## AT-hook motif nuclear-localized protein 26 (AHL26) in Arabidopsis thaliana [Q9SZ70]

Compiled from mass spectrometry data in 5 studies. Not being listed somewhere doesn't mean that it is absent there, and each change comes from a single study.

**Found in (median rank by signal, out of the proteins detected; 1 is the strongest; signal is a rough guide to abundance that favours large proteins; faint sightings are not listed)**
root [#2800 of 7800 (2 studies, 2000 to 3600)]
seedling [#4200 of 6400 (2 studies, 3700 to 4600)]

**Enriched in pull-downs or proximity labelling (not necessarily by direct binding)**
ACINUS-VENUS-TurboID pull-down vs YFP-TurboID control pull-down — anti-GFP pull-downs from nucleus-enriched extracts of 10-day-old Arabidopsis thaliana seedlings — quantified only in ACINUS bait (n=3)